## Proteome of mature osteoclasts derived in culture from CD11b-low bone marrow precursors of inflamed mice (rows 1–244 of 3427)

Ly6C-high CD11b-low monocytes were sorted from the bone marrow of chronically inflamed mice and cultured with M-CSF and RANKL to form osteoclasts. Mature osteoclasts, defined as cells with three or more nuclei, were then isolated from the cultures by flow sorting on a DNA stain. Osteoclasts are multinucleated bone-resorbing cells that acidify the bone surface with a V-type proton pump and secrete enzymes such as TRAP and cathepsin K.

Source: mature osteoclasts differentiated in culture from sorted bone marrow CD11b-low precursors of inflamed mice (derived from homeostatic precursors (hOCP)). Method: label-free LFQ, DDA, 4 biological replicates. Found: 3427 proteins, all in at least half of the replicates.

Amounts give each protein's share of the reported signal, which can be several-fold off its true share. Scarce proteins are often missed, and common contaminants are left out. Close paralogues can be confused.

1. Actin, cytoplasmic 2 (Actg1) | 7%
2. Vimentin (Vim) | 5.7%
3. Histone H2B type 1-M (H2bc14/Hist1h2bp/H2bc12/…) | 2%
4. Histone H4 (H4c1) | 2%
5. Histone H2A type 1-P (Hist1h2ap/Hist1h2ao/Hist1h2an/…) | 1.6%
6. Glyceraldehyde-3-phosphate dehydrogenase (Gapdh) | 1.5%
7. Elongation factor 1-alpha 1 (Eef1a1) | 1.3%
8. Plectin (Plec) | 1.2%
9. Fructose-bisphosphate aldolase A (Aldoa) | 1.1%
10. Alpha-enolase (Eno1) | 1.1%
11. Prelamin-A/C (Lmna) | 1%
12. Pyruvate kinase PKM (Pkm) | 0.96%
13. Creatine kinase B-type (Ckb) | 0.91%
14. Heat shock cognate 71 kDa protein (Hspa8) | 0.9%
15. Heat shock protein HSP 90-beta (Hsp90ab1) | 0.86%
16. ATP synthase F(1) complex catalytic subunit beta, mitochondrial (Atp5f1b) | 0.85%
17. Endoplasmic reticulum chaperone BiP (Hspa5) | 0.77%
18. ATP synthase F(1) complex subunit alpha, mitochondrial (Atp5f1a) | 0.72%
19. Myosin-9 (Myh9) | 0.69%
20. Malate dehydrogenase, mitochondrial (Mdh2) | 0.67%
21. Peptidyl-prolyl cis-trans isomerase A (Ppia) | 0.64%
22. Filamin-A (Flna) | 0.6%
23. Talin-1 (Tln1) | 0.59%
24. Plastin-2 (Lcp1) | 0.57%
25. Elongation factor 2 (Eef2) | 0.56%
26. Moesin (Msn) | 0.55%
27. Histone H3.2 (H3c2) | 0.54%
28. Tartrate-resistant acid phosphatase type 5 (Acp5) | 0.52%
29. Tubulin beta-4B chain (Tubb4b) | 0.49%
30. 60 kDa heat shock protein, mitochondrial (Hspd1) | 0.49%
31. V-type proton ATPase catalytic subunit A (Atp6v1a) | 0.48%
32. Phosphoglycerate kinase 1 (Pgk1) | 0.48%
33. Annexin A1 (Anxa1) | 0.45%
34. Cofilin-1 (Cfl1) | 0.43%
35. Tubulin alpha-1B chain (Tuba1b) | 0.43%
36. Transketolase (Tkt) | 0.42%
37. Protein disulfide-isomerase A3 (Pdia3) | 0.41%
38. Gelsolin (Gsn) | 0.38%
39. Endoplasmin (Hsp90b1) | 0.38%
40. Histone H1.2 (H1-2) | 0.38%
41. Stress-70 protein, mitochondrial (Hspa9) | 0.37%
42. Triosephosphate isomerase (Tpi1) | 0.37%
43. AHNAK nucleoprotein (Ahnak) | 0.37%
44. Annexin A2 (Anxa2) | 0.36%
45. V-type proton ATPase subunit B, brain isoform (Atp6v1b2) | 0.34%
46. Heterogeneous nuclear ribonucleoproteins A2/B1 (Hnrnpa2b1) | 0.33%
47. L-lactate dehydrogenase A chain (Ldha) | 0.33%
48. ADP/ATP translocase 2 (Slc25a5) | 0.32%
49. Transitional endoplasmic reticulum ATPase (Vcp) | 0.3%
50. Phosphoglycerate mutase 1 (Pgam1) | 0.3%
51. Cathepsin K (Ctsk) | 0.3%
52. Heterogeneous nuclear ribonucleoprotein U (Hnrnpu) | 0.29%
53. Aconitate hydratase, mitochondrial (Aco2) | 0.29%
54. Clathrin heavy chain 1 (Cltc) | 0.28%
55. Tropomyosin 3, related sequence 7 (Tpm3-rs7) | 0.28%
56. Calreticulin (Calr) | 0.28%
57. Heterogeneous nuclear ribonucleoprotein A3 (Hnrnpa3) | 0.28%
58. Nucleolin (Ncl) | 0.28%
59. Heat shock protein HSP 90-alpha (Hsp90aa1) | 0.27%
60. Glucose-6-phosphate isomerase (Gpi) | 0.26%
61. Protein disulfide-isomerase (P4hb) | 0.26%
62. Macrophage-capping protein (Capg) | 0.26%
63. Alpha-actinin-4 (Actn4) | 0.24%
64. Large ribosomal subunit protein uL4 (Rpl4) | 0.24%
65. Ubiquitin-ribosomal protein eS31 fusion protein (Rps27a/Ubb/Ubc) | 0.24%
66. Cystatin-B (Cstb) | 0.23%
67. Transgelin-2 (Tagln2) | 0.22%
68. Eukaryotic initiation factor 4A-I (Eif4a1) | 0.22%
69. Nucleophosmin (Npm1) | 0.22%
70. 14-3-3 protein zeta/delta (Ywhaz) | 0.22%
71. Protein S100-A4 (S100a4) | 0.22%
72. Large ribosomal subunit protein uL30 (Rpl7) | 0.21%
73. Galectin-3 (Lgals3) | 0.2%
74. Small ribosomal subunit protein eS1 (Rps3a) | 0.2%
75. Peroxiredoxin-1 (Prdx1) | 0.19%
76. Superoxide dismutase [Cu-Zn] (Sod1) | 0.19%
77. Nucleoside diphosphate kinase (Gm20390) | 0.19%
78. Ras GTPase-activating-like protein IQGAP1 (Iqgap1) | 0.18%
79. Large ribosomal subunit protein uL3 (Rpl3) | 0.18%
80. Large ribosomal subunit protein eL8 (Rpl7a) | 0.18%
81. Adenylyl cyclase-associated protein 1 (Cap1) | 0.18%
82. Heterogeneous nuclear ribonucleoprotein A1 (Hnrnpa1) | 0.18%
83. Small ribosomal subunit protein uS2 (Rpsa) | 0.18%
84. Actin-related protein 3 (Actr3) | 0.17%
85. S-formylglutathione hydrolase (Esd) | 0.17%
86. Actin-related protein 2/3 complex subunit 1B (Arpc1b) | 0.17%
87. Annexin A5 (Anxa5) | 0.17%
88. Small ribosomal subunit protein eS7 (Rps7) | 0.17%
89. Rab GDP dissociation inhibitor beta (Gdi2) | 0.17%
90. Small ribosomal subunit protein uS3 (Rps3) | 0.17%
91. Citrate synthase, mitochondrial (Cs) | 0.16%
92. 6-phosphogluconate dehydrogenase, decarboxylating (Pgd) | 0.16%
93. SERPINE1 mRNA-binding protein 1 (Serbp1) | 0.16%
94. Small ribosomal subunit protein RACK1 (Rack1) | 0.16%
95. Cytoplasmic dynein 1 heavy chain 1 (Dync1h1) | 0.15%
96. Profilin-1 (Pfn1) | 0.15%
97. WD repeat-containing protein 1 (Wdr1) | 0.15%
98. Succinate dehydrogenase [ubiquinone] flavoprotein subunit, mitochondrial (Sdha) | 0.15%
99. Rho GDP-dissociation inhibitor 1 (Arhgdia) | 0.15%
100. Solute carrier family 25 member 3 (Slc25a3) | 0.15%
101. Transaldolase (Taldo1) | 0.15%
102. T-complex protein 1 subunit beta (Cct2) | 0.15%
103. Histone H1.5 (H1-5) | 0.15%
104. Y-box-binding protein 1 (Ybx1) | 0.15%
105. Cathepsin B (Ctsb) | 0.15%
106. Exportin-2 (Cse1l) | 0.15%
107. Malate dehydrogenase, cytoplasmic (Mdh1) | 0.14%
108. Staphylococcal nuclease domain-containing protein 1 (Snd1) | 0.14%
109. Cathepsin D (Ctsd) | 0.14%
110. Small ribosomal subunit protein eS4 (Rps4x) | 0.14%
111. Actin-related protein 2 (Actr2) | 0.14%
112. Alpha-actinin-1 (Actn1) | 0.14%
113. Small ribosomal subunit protein eS8 (Rps8) | 0.14%
114. Heterogeneous nuclear ribonucleoprotein M (Hnrnpm) | 0.14%
115. Elongation factor 1-gamma (Eef1g) | 0.14%
116. SH3 domain-binding glutamic acid-rich-like protein 3 (Sh3bgrl3) | 0.14%
117. Large ribosomal subunit protein eL6 (Rpl6) | 0.13%
118. V-type proton ATPase subunit a (Tcirg1) | 0.13%
119. T-complex protein 1 subunit gamma (Cct3) | 0.13%
120. Actin, cytoplasmic 1 (Actb) | 0.13%, seen in 3 of 4
121. Glutamate dehydrogenase 1, mitochondrial (Glud1) | 0.13%
122. Major vault protein (Mvp) | 0.13%
123. LIM and SH3 domain protein 1 (Lasp1) | 0.13%
124. Ribosome-binding protein 1 (Rrbp1) | 0.13%
125. Small ribosomal subunit protein eS19 (Rps19) | 0.13%
126. Myoferlin (Myof) | 0.13%
127. Large ribosomal subunit protein eL13 (Rpl13) | 0.13%
128. Cytochrome b-c1 complex subunit 2, mitochondrial (Uqcrc2) | 0.13%
129. Calmodulin-3 (Calm3/Calm2/Calm1) | 0.13%
130. Small ribosomal subunit protein uS13 (Rps18) | 0.13%
131. Eukaryotic translation initiation factor 5A-1 (Eif5a/Eif5a2) | 0.13%
132. Small ribosomal subunit protein uS5 (Rps2) | 0.12%
133. GTP-binding nuclear protein Ran (Ran) | 0.12%
134. Sodium/potassium-transporting ATPase subunit alpha-1 (Atp1a1) | 0.12%
135. EH domain-containing protein 1 (Ehd1) | 0.12%
136. 14-3-3 protein epsilon (Ywhae) | 0.12%
137. 10 kDa heat shock protein, mitochondrial (Hspe1) | 0.12%
138. Large ribosomal subunit protein eL18 (Rpl18) | 0.12%
139. Polyadenylate-binding protein 1 (Pabpc1) | 0.12%
140. Elongation factor Tu, mitochondrial (Tufm) | 0.12%
141. Large ribosomal subunit protein eL15 (Rpl15) | 0.12%
142. Eukaryotic translation initiation factor 3 subunit A (Eif3a) | 0.12%
143. Prohibitin-2 (Phb2) | 0.12%
144. Large ribosomal subunit protein uL10 (Rplp0) | 0.11%
145. Myb-binding protein 1A (Mybbp1a) | 0.11%
146. Cytochrome b-c1 complex subunit 1, mitochondrial (Uqcrc1) | 0.11%
147. Myosin light polypeptide 6 (Myl6) | 0.11%
148. Large ribosomal subunit protein uL18 (Rpl5) | 0.11%
149. Aldehyde dehydrogenase, mitochondrial (Aldh2) | 0.11%
150. T-complex protein 1 subunit zeta (Cct6a) | 0.11%
151. V-type proton ATPase subunit H (Atp6v1h) | 0.11%
152. ATP synthase peripheral stalk subunit OSCP, mitochondrial (Atp5po) | 0.11%
153. Annexin A4 (Anxa4) | 0.11%
154. Prothymosin alpha (Ptma) | 0.11%
155. Heterogeneous nuclear ribonucleoprotein L (Hnrnpl) | 0.11%
156. Large ribosomal subunit protein uL2 (Rpl8) | 0.11%
157. Proliferation-associated protein 2G4 (Pa2g4) | 0.11%
158. Transferrin receptor protein 1 (Tfrc) | 0.11%
159. Ras-related C3 botulinum toxin substrate 2 (Rac2) | 0.11%
160. Isocitrate dehydrogenase [NADP], mitochondrial (Idh2) | 0.11%
161. Non-selective voltage-gated ion channel VDAC1 (Vdac1) | 0.11%
162. High mobility group protein B1 (Hmgb1) | 0.11%
163. Ubiquitin-like modifier-activating enzyme 1 (Uba1) | 0.1%
164. T-complex protein 1 subunit theta (Cct8) | 0.1%
165. Rho GDP-dissociation inhibitor 2 (Arhgdib) | 0.1%
166. Large ribosomal subunit protein eL27 (Rpl27) | 0.1%
167. ATP synthase peripheral stalk subunit b, mitochondrial (Atp5pb) | 0.1%
168. Tubulin beta-5 chain (Tubb5) | 0.1%
169. Heterogeneous nuclear ribonucleoprotein F (Hnrnpf) | 0.098%
170. Non-selective voltage-gated ion channel VDAC2 (Vdac2) | 0.098%
171. Elongation factor 1-delta (Eef1d) | 0.097%
172. Dolichyl-diphosphooligosaccharide--protein glycosyltransferase subunit 1 (Rpn1) | 0.096%
173. Heat shock 70 kDa protein 4 (Hspa4) | 0.096%
174. ATP synthase peripheral stalk subunit d, mitochondrial (Atp5pd) | 0.096%
175. Protein S100-A10 (S100a10) | 0.095%
176. Aspartate aminotransferase, mitochondrial (Got2) | 0.095%
177. Lamin-B1 (Lmnb1) | 0.095%
178. Small ribosomal subunit protein uS4 (Rps9) | 0.095%
179. T-complex protein 1 subunit alpha (Tcp1) | 0.094%
180. Adenylate kinase 2, mitochondrial (Ak2) | 0.094%
181. 3-ketoacyl-CoA thiolase, mitochondrial (Acaa2) | 0.094%
182. Large ribosomal subunit protein uL1 (Rpl10a) | 0.093%
183. Probable ATP-dependent RNA helicase DDX5 (Ddx5) | 0.093%
184. Trifunctional enzyme subunit alpha, mitochondrial (Hadha) | 0.092%
185. Ras-related protein Rab-1A (Rab1a) | 0.092%
186. Histone H2A type 2-C (H2ac20/Hist2h2aa1) | 0.092%
187. Cytochrome c, somatic (Cycs) | 0.091%
188. Glucose-6-phosphate exchanger SLC37A2 (Slc37a2) | 0.091%
189. Small ribosomal subunit protein uS11 (Rps14) | 0.091%
190. Tyrosine-protein phosphatase non-receptor type 6 (Ptpn6) | 0.091%
191. T-complex protein 1 subunit epsilon (Cct5) | 0.09%
192. Small ribosomal subunit protein eS6 (Rps6) | 0.09%
193. V-type proton ATPase subunit G 1 (Atp6v1g1) | 0.089%
194. ADP-ribosylation factor 1 (Arf1/Arf3/Arf2) | 0.089%
195. Ferritin light chain 1 (Ftl1) | 0.088%
196. Acetyl-CoA acetyltransferase, mitochondrial (Acat1) | 0.088%
197. Small ribosomal subunit protein uS17 (Rps11) | 0.088%
198. Splicing factor, proline- and glutamine-rich (Sfpq) | 0.087%
199. Cathepsin Z (Ctsz) | 0.087%
200. Heterogeneous nuclear ribonucleoprotein K (Hnrnpk) | 0.087%
201. Cytochrome c oxidase subunit 4 isoform 1, mitochondrial (Cox4i1) | 0.087%
202. Bifunctional glutamate/proline--tRNA ligase (Eprs1) | 0.086%
203. Calnexin (Canx) | 0.086%
204. Tubulin beta-6 chain (Tubb6) | 0.086%
205. T-complex protein 1 subunit delta (Cct4) | 0.086%
206. Small ribosomal subunit protein uS15 (Rps13) | 0.085%
207. Protein disulfide-isomerase A4 (Pdia4) | 0.085%
208. Actin-related protein 2/3 complex subunit 2 (Arpc2) | 0.085%
209. Large ribosomal subunit protein P2 (Rplp2) | 0.082%
210. Scinderin (Scin) | 0.082%
211. Beta-glucuronidase (Gusb) | 0.081%
212. Ras-related protein Rab-7a (Rab7a) | 0.081%
213. Galectin-1 (Lgals1) | 0.081%
214. Large ribosomal subunit protein eL21 (Rpl21) | 0.081%
215. EF-hand domain-containing protein D2 (Efhd2) | 0.08%
216. MICOS complex subunit Mic60 (Immt) | 0.079%
217. Dihydrolipoyl dehydrogenase, mitochondrial (Dld) | 0.079%
218. 14-3-3 protein beta/alpha (Ywhab) | 0.079%
219. Lysosomal protective protein (Ctsa) | 0.079%
220. High mobility group protein B2 (Hmgb2) | 0.079%
221. Large ribosomal subunit protein P1 (Rplp1) | 0.078%
222. Heterogeneous nuclear ribonucleoprotein D0 (Hnrnpd) | 0.078%
223. 14-3-3 protein gamma (Ywhag) | 0.078%
224. Cytochrome c oxidase subunit 5A, mitochondrial (Cox5a) | 0.078%
225. Prohibitin 1 (Phb1) | 0.077%
226. Non-POU domain-containing octamer-binding protein (Nono) | 0.077%
227. Small ribosomal subunit protein uS9 (Rps16) | 0.077%
228. 2-oxoglutarate dehydrogenase complex component E1 (Ogdh) | 0.077%
229. Large ribosomal subunit protein uL23 (Rpl23a) | 0.076%
230. Large ribosomal subunit protein eL19 (Rpl19) | 0.076%
231. Small ribosomal subunit protein eS25 (Rps25) | 0.076%
232. Thioredoxin (Txn) | 0.075%
233. Peroxiredoxin-2 (Prdx2) | 0.075%
234. Stress-induced-phosphoprotein 1 (Stip1) | 0.075%
235. Matrix metalloproteinase-9 (Mmp9) | 0.075%
236. Poly(rC)-binding protein 1 (Pcbp1) | 0.075%
237. Nucleolar RNA helicase 2 (Ddx21) | 0.074%
238. Unconventional myosin-Ie (Myo1e) | 0.074%
239. Large ribosomal subunit protein uL16 (Rpl10/Rpl10l) | 0.074%
240. Actin-related protein 2/3 complex subunit 3 (Arpc3) | 0.074%
241. Protein disulfide-isomerase A6 (Pdia6) | 0.073%
242. Histone H1.4 (H1-4) | 0.073%
243. V-type proton ATPase subunit E 1 (Atp6v1e1) | 0.073%
244. Succinyl-CoA:3-ketoacid coenzyme A transferase 1, mitochondrial (Oxct1) | 0.072%

Tartrate-resistant acid phosphatase (TRAP), creatine kinase B and V-type proton ATPase subunits A and B2 rank among the most abundant proteins, consistent with osteoclast differentiation.